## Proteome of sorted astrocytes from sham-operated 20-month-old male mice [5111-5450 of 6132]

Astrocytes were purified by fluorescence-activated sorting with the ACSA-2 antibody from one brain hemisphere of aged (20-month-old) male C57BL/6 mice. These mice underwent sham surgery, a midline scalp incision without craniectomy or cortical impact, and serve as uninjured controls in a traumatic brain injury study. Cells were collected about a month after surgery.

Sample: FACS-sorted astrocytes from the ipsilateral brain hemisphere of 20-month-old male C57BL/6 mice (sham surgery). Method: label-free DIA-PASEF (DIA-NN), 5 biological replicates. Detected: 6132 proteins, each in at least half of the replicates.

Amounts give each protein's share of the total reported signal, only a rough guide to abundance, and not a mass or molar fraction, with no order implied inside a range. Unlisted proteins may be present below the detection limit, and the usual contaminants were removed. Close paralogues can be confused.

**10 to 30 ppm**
gene name	protein id	description
Aars2	Q14CH7	Alanine--tRNA ligase, mitochondrial
Aasdhppt	Q9CQF6	L-aminoadipate-semialdehyde dehydrogenase-phosphopantetheinyl transferase
Abcb11	Q9QY30	Bile salt export pump
Abcd4	O89016	Lysosomal cobalamin transporter ABCD4
Abracl	Q4KML4	Costars family protein ABRACL
Abtb2	Q7TQI7	Ankyrin repeat and BTB/POZ domain-containing protein 2
Acat2	Q8CAY6	Acetyl-CoA acetyltransferase, cytosolic
Acox2	Q9QXD1	Peroxisomal acyl-coenzyme A oxidase 2
Ada	P03958	Adenosine deaminase
Adck1	Q9D0L4	AarF domain-containing protein kinase 1
Adgrb1	Q3UHD1	Adhesion G protein-coupled receptor B1
Agmo	Q8BS35	Alkylglycerol monooxygenase
Ago2	Q8CJG0	Protein argonaute-2
Ak7	Q9D2H2	Adenylate kinase 7
Aldh18a1	Q9Z110	Delta-1-pyrroline-5-carboxylate synthase
Alg5	Q9DB25	Dolichyl-phosphate beta-glucosyltransferase
Ambra1	A2AH22	Activating molecule in BECN1-regulated autophagy protein 1
Antkmt	Q501J2	Adenine nucleotide translocase lysine N-methyltransferase
Arhgap21	Q6DFV3	Rho GTPase-activating protein 21
Arid4a	F8VPQ2	AT-rich interactive domain-containing protein 4A
Arl6ip4	Q9JM93	ADP-ribosylation factor-like protein 6-interacting protein 4
Arpp21	Q9DCB4	cAMP-regulated phosphoprotein 21
Astn2	Q80Z10	Astrotactin-2
Atp11c	Q9QZW0	Phospholipid-transporting ATPase 11C
Atp13a4	Q5XF90	Probable cation-transporting ATPase 13A4
Bbs1	Q3V3N7	BBSome complex member BBS1
Bccip	Q9CWI3	BRCA2 and CDKN1A-interacting protein
Bhlhe41	Q99PV5	Class E basic helix-loop-helix protein 41
Bltp2	Q5SYL3	Bridge-like lipid transfer protein family member 2
Bms1	Q6PGF5	BMS1 homolog, ribosome assembly protein (Yeast)
Bnip3	O55003	BCL2/adenovirus E1B 19 kDa protein-interacting protein 3
Brat1	Q8C3R1	Integrator complex assembly factor BRAT1
Bysl	O54825	Bystin
Cand2	Q6ZQ73	Cullin-associated NEDD8-dissociated protein 2
Ccdc167	Q9D162	Coiled-coil domain-containing protein 167
Ccdc86	Q9JJ89	Coiled-coil domain-containing protein 86
Ccnt1	Q9QWV9	Cyclin-T1
Cdc123	Q8CII2	Translation initiation factor eIF2 assembly protein
Cep68	Q8C0D9	Centrosomal protein of 68 kDa
Cep85l	A0A1W2P884	Centrosomal protein of 85 kDa-like
Chac2	Q9CQG1	Putative glutathione-specific gamma-glutamylcyclotransferase 2
Ciao2b	Q9D187	Cytosolic iron-sulfur assembly component 2B
Clic5	Q8BXK9	Chloride intracellular channel protein 5
Clxn	Q9D3N2	Calaxin
Cnot10	Q8BH15	CCR4-NOT transcription complex subunit 10
Cntn2	Q61330	Contactin-2
Cog6	Q8R3I3	Conserved oligomeric Golgi complex subunit 6
Coq8b	Q566J8	Atypical kinase COQ8B, mitochondrial
Cplx1	P63040	Complexin-1
Cpsf4	Q8BQZ5	Cleavage and polyadenylation specificity factor subunit 4
Ctdsp1	P58466	Carboxy-terminal domain RNA polymerase II polypeptide A small phosphatase 1
Ctnna3	Q65CL1	Catenin alpha-3
Cttnbp2nl	Q99LJ0	CTTNBP2 N-terminal-like protein
Cuedc1	Q8R3V6	CUE domain-containing protein 1
Cxadr	P97792	Coxsackievirus and adenovirus receptor homolog
Dap	Q91XC8	Death-associated protein 1
Ddo	Q922Z0	D-aspartate oxidase
Ddx24	Q9ESV0	ATP-dependent RNA helicase DDX24
Dhx38	Q80X98	Pre-mRNA-splicing factor ATP-dependent RNA helicase PRP16
Dnaaf6	Q3KNI6	Dynein axonemal assembly factor 6
Dnajc17	Q91WT4	DnaJ homolog subfamily C member 17
Dnajc28	Q8VCE1	DnaJ homolog subfamily C member 28
Dpp4	P28843	Dipeptidyl peptidase 4
Dpyd	Q8CHR6	Dihydropyrimidine dehydrogenase [NADP(+)]
Dpys	Q9EQF5	Dihydropyrimidinase
Dync2i2	Q5U4F6	Cytoplasmic dynein 2 intermediate chain 2
Ednrb	P48302	Endothelin receptor type B
Egln1	Q91YE3	Egl nine homolog 1
Eif2b3	B1AUN2	Translation initiation factor eIF2B subunit gamma
Elac2	Q80Y81	Zinc phosphodiesterase ELAC protein 2
Ep400	Q8CHI8	E1A-binding protein p400
Exoc2	Q9D4H1	Exocyst complex component 2
Fbf1	A2A870	Fas-binding factor 1
Fbxo3	Q9DC63	F-box only protein 3
Fgd4	Q91ZT5	FYVE, RhoGEF and PH domain-containing protein 4
Fgg	Q8VCM7	Fibrinogen gamma chain
Foxo3	Q9WVH4	Forkhead box protein O3
Fsd1l	Q8BYN5	FSD1-like protein
Gas7	Q60780	Growth arrest-specific protein 7
Gbp9	Q8BTS3	Guanylate-binding protein 9
Ggt7	Q99JP7	Glutathione hydrolase 7
Gjc2	Q8BQU6	Gap junction gamma-2 protein
Gmeb1	Q9JL60	Glucocorticoid modulatory element-binding protein 1
Gne	Q91WG8	Bifunctional UDP-N-acetylglucosamine 2-epimerase/N-acetylmannosamine kinase
Gpam	Q61586	Glycerol-3-phosphate acyltransferase 1, mitochondrial
Gpcpd1	Q8C0L9	Glycerophosphocholine phosphodiesterase GPCPD1
Gprin1	Q3UNH4	G protein-regulated inducer of neurite outgrowth 1
Gstm6	O35660	Glutathione S-transferase Mu 6
Gtf2e1	Q9D0D5	General transcription factor IIE subunit 1
H1-3	P43277	Histone H1.3
H2ac21	Q64522	Histone H2A type 2-B
Heatr1	G3X9B1	HEAT repeat-containing protein 1
Hebp2	Q9WU63	Heme-binding protein 2
Hmox1	P14901	Heme oxygenase 1
Hsd3b7	Q9EQC1	3 beta-hydroxysteroid dehydrogenase type 7
Ifih1	Q8R5F7	Interferon-induced helicase C domain-containing protein 1
Ikbip	Q9DBZ1	Inhibitor of nuclear factor kappa-B kinase-interacting protein
Il1rap	Q61730	Interleukin-1 receptor accessory protein
Ing5	Q9D8Y8	Inhibitor of growth protein 5
Ints7	Q7TQK1	Integrator complex subunit 7
Ints8	Q80V86	Integrator complex subunit 8
Irgm1	Q60766	Immunity-related GTPase family M protein 1
Irgq	Q8VIM9	Immunity-related GTPase family Q protein
Kalrn	A2CG49	Kalirin
Kank1	E9Q238	KN motif and ankyrin repeat domains 1
Kat8	Q9D1P2	Histone acetyltransferase KAT8
Katnal1	Q8K0T4	Katanin p60 ATPase-containing subunit A-like 1
Kctd5	Q8VC57	BTB/POZ domain-containing protein KCTD5
Kdm5a	Q3UXZ9	Lysine-specific demethylase 5A
Klf13	Q9JJZ6	Krueppel-like factor 13
Klhdc2	Q4G5Y1	Kelch domain-containing protein 2
Kpna2	P52293	Importin subunit alpha-1
L3hypdh	Q9CXA2	Trans-L-3-hydroxyproline dehydratase
Larp7	Q05CL8	La-related protein 7
Lrig1	P70193	Leucine-rich repeats and immunoglobulin-like domains protein 1
Lrrc45	Q8CIM1	Leucine-rich repeat-containing protein 45
Man1c1	Q6NXK9	alpha-1,2-Mannosidase
Map1s	Q8C052	Microtubule-associated protein 1S
Map4k4	P97820	Mitogen-activated protein kinase kinase kinase kinase 4
Mau2	Q9D2X5	MAU2 chromatid cohesion factor homolog
Med12	A2AGH6	Mediator of RNA polymerase II transcription subunit 12
Megf10	Q6DIB5	Multiple epidermal growth factor-like domains protein 10
Mgrn1	Q9D074	E3 ubiquitin-protein ligase MGRN1
Micu3	Q9CTY5	Calcium uptake protein 3, mitochondrial
Morc2a	Q69ZX6	ATPase MORC2A
Mrps24	Q9CQV5	Small ribosomal subunit protein uS3m
Mrtfb	P59759	Myocardin-related transcription factor B
Msl1	Q6PDM1	Male-specific lethal 1 homolog
Mtcp1	Q60945	Protein p13 MTCP-1
Mtmr2	Q9Z2D1	Phosphatidylinositol-3,5-bisphosphate 3-phosphatase MTMR2
Mtmr3	Q8K296	Phosphatidylinositol-3,5-bisphosphate 3-phosphatase MTMR3
Mtnd5	P03921	NADH-ubiquinone oxidoreductase chain 5
Mtpap	Q9D0D3	Poly(A) RNA polymerase, mitochondrial
Mul1	Q8VCM5	Mitochondrial ubiquitin ligase activator of NFKB 1
Myo1e	E9Q634	Unconventional myosin-Ie
Natd1	Q9DBW3	Protein NATD1
Nckipsd	Q9ESJ4	NCK-interacting protein with SH3 domain
Nin	Q61043	Ninein
Nmi	O35309	N-myc-interactor
Noc4l	Q8BHY2	Nucleolar complex protein 4 homolog
Nol8	Q3UHX0	Nucleolar protein 8
Nubp2	Q9R061	Cytosolic Fe-S cluster assembly factor NUBP2
Nwd1	A6H603	NACHT domain- and WD repeat-containing protein 1
Ogfod3	Q9D136	2-oxoglutarate and iron-dependent oxygenase domain-containing protein 3
Olfm1	O88998	Noelin
Olig1	Q9JKN5	Oligodendrocyte transcription factor 1
Osbpl8	B9EJ86	Oxysterol-binding protein-related protein 8
Papola	Q61183	Poly(A) polymerase alpha
Pde2a	Q922S4	cGMP-dependent 3',5'-cyclic phosphodiesterase
Pgap4	Q91YV9	GPI-N-acetylgalactosamine transferase PGAP4
Pgpep1	Q9ESW8	Pyroglutamyl-peptidase 1
Phc1	Q64028	Polyhomeotic-like protein 1
Pi4k2a	Q2TBE6	Phosphatidylinositol 4-kinase type 2-alpha
Pip4p1	Q3TWL2	Type 1 phosphatidylinositol 4,5-bisphosphate 4-phosphatase
Pno1	Q9CPS7	RNA-binding protein PNO1
Pold1	P52431	DNA polymerase delta catalytic subunit
Pom121	Q8K3Z9	Nuclear envelope pore membrane protein POM 121
Pomgnt2	Q8BW41	Protein O-linked-mannose beta-1,4-N-acetylglucosaminyltransferase 2
Ppl	Q9R269	Periplakin
Ppp4r3b	Q922R5	Serine/threonine-protein phosphatase 4 regulatory subunit 3B
Prodh2	Q8VCZ9	Hydroxyproline dehydrogenase
Ptdss2	Q9Z1X2	Phosphatidylserine synthase 2
Ptpn9	O35239	Tyrosine-protein phosphatase non-receptor type 9
Q5EBG8	Q5EBG8	Uncharacterized protein C1orf50 homolog
Q9D7E4	Q9D7E4	UPF0449 protein C19orf25 homolog
Rab3d	P35276	Ras-related protein Rab-3D
Rabgap1l	A6H6A9	Rab GTPase-activating protein 1-like
Rapgef2	Q8CHG7	Rap guanine nucleotide exchange factor 2
Rars2	Q3U186	Probable arginine--tRNA ligase, mitochondrial
Rbm15b	Q6PHZ5	Putative RNA-binding protein 15B
Rbm28	Q8CGC6	RNA-binding protein 28
Relch	Q148V7	RAB11-binding protein RELCH
Rere	Q80TZ9	Arginine-glutamic acid dipeptide repeats protein
Rfc5	Q9D0F6	Replication factor C subunit 5
Rhpn2	Q8BWR8	Rhophilin-2
Ric3	Q8BPM6	Protein RIC-3
Rictor	Q6QI06	Rapamycin-insensitive companion of mTOR
Rnf123	Q5XPI3	E3 ubiquitin-protein ligase RNF123
Rnf126	Q91YL2	E3 ubiquitin-protein ligase RNF126
Rpf2	Q9JJ80	Ribosome production factor 2 homolog
Rpl22l1	Q9D7S7	Ribosomal protein eL22-like 1
Rrp12	Q6P5B0	RRP12-like protein
Rsbn1	Q80T69	Lysine-specific demethylase 9
Rtkn	Q8C6B2	Rhotekin
Rxra	P28700	Retinoic acid receptor RXR-alpha
Samd1	D3YXK1	Sterile alpha motif domain-containing protein 1
Sap30bp	Q02614	SAP30-binding protein
Scai	Q8C8N2	Protein SCAI
Scara3	Q8C850	Scavenger receptor class A member 3
Sec24d	Q6NXL1	SEC24 homolog D, COPII coat complex component
Senp3	Q9EP97	Sentrin-specific protease 3
Serpina3k	P07759	Serine protease inhibitor A3K
Serpinb2	P12388	Plasminogen activator inhibitor 2, macrophage
Sesn3	Q9CYP7	Sestrin-3
Setdb1	O88974	Histone-lysine N-methyltransferase SETDB1
Shpk	Q9D5J6	Sedoheptulokinase
Shtn1	Q8K2Q9	Shootin-1
Siae	P70665	Sialate O-acetylesterase
Sipa1	P46062	Signal-induced proliferation-associated protein 1
Skic2	Q6NZR5	Superkiller complex protein 2
Skic3	F8VPK0	Superkiller complex protein 3
Slc12a4	Q9JIS8	Solute carrier family 12 member 4
Slc2a3	P32037	Solute carrier family 2, facilitated glucose transporter member 3
Slc43a2	Q8CGA3	Large neutral amino acids transporter small subunit 4
Smarcd2	Q99JR8	SWI/SNF-related matrix-associated actin-dependent regulator of chromatin subfamily D member 2
Snn	P61807	Stannin
Sox10	Q04888	Transcription factor SOX-10
Spag1	Q80ZX8	Sperm-associated antigen 1
Spag6	Q9JLI7	Sperm-associated antigen 6
Spast	Q9QYY8	Spastin
Ss18l2	Q9D174	SS18-like protein 2
Stk38l	Q7TSE6	Serine/threonine-protein kinase 38-like
Stx16	Q8BVI5	Syntaxin-16
Supt20h	Q7TT00	Transcription factor SPT20 homolog
Supt7l	Q9CZV5	STAGA complex 65 subunit gamma
Tab1	Q8CF89	TGF-beta-activated kinase 1 and MAP3K7-binding protein 1
Tada3	Q8R0L9	Transcriptional adapter 3
Tank	P70347	TRAF family member-associated NF-kappa-B activator
Taok3	Q8BYC6	Serine/threonine-protein kinase TAO3
Tbc1d13	Q8R3D1	TBC1 domain family member 13
Tbce	Q8CIV8	Tubulin-specific chaperone E
Tcf4	Q60722	Transcription factor 4
Tctn2	Q2MV57	Tectonic-2
Tent4b	Q68ED3	Terminal nucleotidyltransferase 4B
Timm17b	Q9Z0V7	Mitochondrial import inner membrane translocase subunit Tim17-B
Tmem63a	Q91YT8	Mechanosensitive cation channel TMEM63A
Trim8	Q99PJ2	E3 ubiquitin-protein ligase TRIM8
Trmt6	Q8CE96	tRNA (adenine(58)-N(1))-methyltransferase non-catalytic subunit TRM6
Trmt61a	Q80XC2	tRNA (adenine(58)-N(1))-methyltransferase catalytic subunit TRMT61A
Tspyl4	Q8VD63	Testis-specific Y-encoded-like protein 4
Tusc2	Q9WVF8	Tumor suppressor candidate 2
Tyw5	A2RSX7	tRNA wybutosine-synthesizing protein 5
Ubap2	Q91VX2	Ubiquitin-associated protein 2
Ube2q1	Q7TSS2	Ubiquitin-conjugating enzyme E2 Q1
Urb1	Q571H0	Nucleolar pre-ribosomal-associated protein 1
Usp54	Q8BL06	Ubiquitin carboxyl-terminal hydrolase 54
Utp4	Q8R2N2	U3 small nucleolar RNA-associated protein 4 homolog
Vamp7	P70280	Vesicle-associated membrane protein 7
Vps33b	P59016	Vacuolar protein sorting-associated protein 33B
Vrk1	Q80X41	Serine/threonine-protein kinase VRK1
Wdfy2	Q8BUB4	WD repeat and FYVE domain-containing protein 2
Wdr81	Q5ND34	WD repeat-containing protein 81
Xxylt1	Q3U4G3	Xyloside xylosyltransferase 1
Xylt1	Q811B1	Xylosyltransferase 1
Zbtb33	Q8BN78	Transcriptional regulator Kaiso
Zc3h11a	Q6NZF1	Zinc finger CCCH domain-containing protein 11A
Zc4h2	Q68FG0	Zinc finger C4H2 domain-containing protein
Zdhhc13	Q9CWU2	Palmitoyltransferase ZDHHC13
Zfpm2	Q8CCH7	Zinc finger protein ZFPM2
Zfyve1	Q810J8	Zinc finger FYVE domain-containing protein 1
Znf131	Q8K3J5	Zinc finger protein 131
Znf263	Q8CF60	Zinc finger protein 263
Znf532	Q6NXK2	Zinc finger protein 532
Znf740	Q6NZQ6	Zinc finger protein 740
Zw10	O54692	Centromere/kinetochore protein zw10 homolog

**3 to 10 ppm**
gene	accession	protein
Adam23	Q9R1V7	Disintegrin and metalloproteinase domain-containing protein 23
Aggf1	Q7TN31	Angiogenic factor with G patch and FHA domains 1
Anxa10	Q9QZ10	Annexin A10
Apba3	O88888	Amyloid-beta A4 precursor protein-binding family A member 3
Arsg	Q3TYD4	Arylsulfatase G
Asb13	Q8VBX0	Ankyrin repeat and SOCS box protein 13
Ascc3	E9PZJ8	Activating signal cointegrator 1 complex subunit 3
Atad2b	E9Q166	ATPase family, AAA domain containing 2B
Bicra	F8VPZ9	BRD4-interacting chromatin-remodeling complex-associated protein
Birc2	Q62210	Baculoviral IAP repeat-containing protein 2
Brd9	Q3UQU0	Bromodomain-containing protein 9
Chd2	E9PZM4	Chromodomain-helicase-DNA-binding protein 2
Ciao2a	Q9DCL2	Cytosolic iron-sulfur assembly component 2A
Clk4	O35493	Dual specificity protein kinase CLK4
Cnot2	Q8C5L3	CCR4-NOT transcription complex subunit 2
Col6a2	Q02788	Collagen alpha-2(VI) chain
Col6a3	E9PWQ3	Collagen alpha-3(VI) chain
Cwc22	Q8C5N3	Pre-mRNA-splicing factor CWC22 homolog
Dlgap1	Q9D415	Disks large-associated protein 1
Dph5	Q9CWQ0	Diphthine methyl ester synthase
Dpy19l4	A2AJQ3	Probable C-mannosyltransferase DPY19L4
Dtnbp1	Q91WZ8	Dysbindin
Ehmt2	Q9Z148	Histone-lysine N-methyltransferase EHMT2
Emsy	Q8BMB0	BRCA2-interacting transcriptional repressor EMSY
Fam219a	Q9D772	Protein FAM219A
Fgd6	Q69ZL1	FYVE, RhoGEF and PH domain-containing protein 6
Fkbp14	P59024	Peptidyl-prolyl cis-trans isomerase FKBP14
Garem2	Q6PAJ3	GRB2-associated and regulator of MAPK protein 2
Gnl3l	Q6PGG6	Guanine nucleotide-binding protein-like 3-like protein
Hapln2	Q9ESM3	Hyaluronan and proteoglycan link protein 2
Ift172	Q6VH22	Intraflagellar transport protein 172 homolog
Ing1	Q9QXV3	Inhibitor of growth protein 1
Ireb2	Q811J3	Iron-responsive element-binding protein 2
Kctd14	A0A0U1RNG7	Potassium channel tetramerisation domain containing 14
Kdm6a	O70546	Lysine-specific demethylase 6A
Kif1b	Q60575	Kinesin-like protein KIF1B
Lamb1	P02469	Laminin subunit beta-1
Lcat	P16301	Phosphatidylcholine-sterol acyltransferase
Lgi1	Q9JIA1	Leucine-rich glioma-inactivated protein 1
Lsm5	P62322	U6 snRNA-associated Sm-like protein LSm5
Lyn	P25911	Tyrosine-protein kinase Lyn
Maneal	Q6P1J0	Glycoprotein endo-alpha-1,2-mannosidase-like protein
Map3k20	Q9ESL4	Mitogen-activated protein kinase kinase kinase 20
Mns1	Q61884	Meiosis-specific nuclear structural protein 1
Mocs1	Q5RKZ7	Molybdenum cofactor biosynthesis protein 1
Msh6	P54276	DNA mismatch repair protein Msh6
Mt-Cyb	P00158	Cytochrome b
Mtif2	Q91YJ5	Translation initiation factor IF-2, mitochondrial
Nefh	P19246	Neurofilament heavy polypeptide
Nle1	Q8VEJ4	Notchless protein homolog 1
Npm3	Q9CPP0	Nucleoplasmin-3
Nudt14	Q9D142	Uridine diphosphate glucose pyrophosphatase NUDT14
Ociad2	Q9D8W7	OCIA domain-containing protein 2
Pald1	P70261	Paladin
Phf24	Q80TL4	PHD finger protein 24
Pigt	Q8BXQ2	GPI-anchor transamidase component PIGT
Pik3c2a	Q61194	Phosphatidylinositol 4-phosphate 3-kinase C2 domain-containing subunit alpha
Pof1b	Q8K4L4	Protein POF1B
Polr2m	Q6P6I6	DNA-directed RNA polymerase II subunit GRINL1A
Rnf167	Q91XF4	E3 ubiquitin-protein ligase RNF167
Rras2	P62071	Ras-related protein R-Ras2
Rsph3a	Q3UFY4	Radial spoke head protein 3 homolog A
Rtl8b	Q9D1F0	CAAX box 1 homolog A (Human)
Snapin	Q9Z266	SNARE-associated protein Snapin
Snx8	Q8CFD4	Sorting nexin-8
Sp2	Q9D2H6	Transcription factor Sp2
St3gal6	Q8VIB3	Type 2 lactosamine alpha-2,3-sialyltransferase
Sugp2	Q8CH09	SURP and G-patch domain-containing protein 2
Syt12	Q920N7	Synaptotagmin-12
Terf2	O35144	Telomeric repeat-binding factor 2
Tfe3	Q64092	Transcription factor E3
Thap11	Q9JJD0	THAP domain-containing protein 11
Tmem70	Q921N7	Transmembrane protein 70, mitochondrial
Uap1	Q91YN5	UDP-N-acetylhexosamine pyrophosphorylase
Ube2j1	Q9JJZ4	Ubiquitin-conjugating enzyme E2 J1
Vps13a	Q5H8C4	Intermembrane lipid transfer protein VPS13A
Vps13b	Q80TY5	Intermembrane lipid transfer protein VPS13B
Vps50	Q8CI71	Syndetin
Zer1	Q80ZJ6	Protein zer-1 homolog
Zfp36l2	P23949	mRNA decay activator protein ZFP36L2
Zfp62	Q8C827	Zinc finger protein 62
Znf143	O70230	Zinc finger protein 143
Znf592	Q8BHZ4	Zinc finger protein 592
Zng1	Q8VEH6	Zinc-regulated GTPase metalloprotein activator 1
Zswim8	Q3UHH1	Zinc finger SWIM domain-containing protein 8